Metabolite changes in Plasmodium falciparum 3D7-infected human red blood cells treated with TCMDC-124553

Red blood cells infected with the 3D7 strain of Plasmodium falciparum were purified. They were exposed for 2.5 hours to TCMDC-124553 at ten times its 50% inhibitory concentration, or left untreated, and polar metabolites were measured by reversed-phase LC-MS in negative mode. The study examines compounds that interfere with the parasite's cytoplasmic isoleucyl-tRNA synthetase. This enzyme attaches isoleucine to its tRNA for protein synthesis.

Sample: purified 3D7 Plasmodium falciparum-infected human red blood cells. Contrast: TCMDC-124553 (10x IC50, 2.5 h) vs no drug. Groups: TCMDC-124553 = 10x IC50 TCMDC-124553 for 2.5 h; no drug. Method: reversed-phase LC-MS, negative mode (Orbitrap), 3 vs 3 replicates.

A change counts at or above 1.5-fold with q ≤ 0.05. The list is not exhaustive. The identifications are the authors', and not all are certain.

Of 135 compounds compared, 7 were higher and 20 lower in “TCMDC-124553” than in “no drug”.

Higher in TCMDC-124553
N-Acetylalanine: 2.1×, 3/3 agree, q=0.002; Pipecolic acid: 2×, 3/3 agree, q=0.002; Kynurenine: 2×, 3/3 agree, q=0.04; CDP: 1.8×, 3/3 agree, q=0.01; Acetyl-CoA: 1.6×, 3/3 agree, q=0.04; CTP: 1.6×, 3/3 agree, q=0.001; Cytidine: 1.5×, 3/3 agree, q=0.001.

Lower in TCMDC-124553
NADH: 17×, 3/3 agree, q=0.0009; NADPH: 4.6×, 3/3 agree, q=0.0009; Orotidine 5'-monophosphate: 2.6×, 3/3 agree, q=0.0009; Acetyllysine: 2.3×, 3/3 agree, q=0.0009; Pro-Glu-Glu-Lys: 2.2×, 3/3 agree, q=0.0009; Pro-Glu-Glu: 2.2×, 3/3 agree, q=0.0009; Ser-Ile-Asp: 2×, 3/3 agree, q=0.002; Ser-Asp: 1.9×, 3/3 agree, q=0.0009; Folic acid: 1.9×, 3/3 agree, q=0.0009; N-Acetylornithine: 1.8×, 3/3 agree, q=0.01; Ser-Asp-Leu: 1.8×, 3/3 agree, q=0.002; Pro-Glu: 1.8×, 3/3 agree, q=0.001; Pro-Asp: 1.8×, 3/3 agree, q=0.0009; Pro-Val-Asn-Phe: 1.6×, 3/3 agree, q=0.002; XMP: 1.6×, 3/3 agree, q=0.004; Asp-Leu-His: 1.6×, 3/3 agree, q=0.001.
dCTP: 1.6×, 3/3 agree, q=0.0009; Orotic acid: 1.6×, 3/3 agree, q=0.008; dCMP: 1.6×, 3/3 agree, q=0.002; Malic acid: 1.5×, 3/3 agree, q=0.002.

Several short peptides fell, including Pro-Glu, Pro-Glu-Glu, Ser-Asp and Pro-Asp; such peptides can arise from protein breakdown, including the parasite's haemoglobin digestion. In pyrimidine synthesis, orotic acid and orotidine 5'-monophosphate fell while cytidine, CTP and CDP rose. The very large drop in NADH, and the smaller drop in NADPH, should be read with care, because reduced nicotinamide cofactors are easily oxidised during extraction.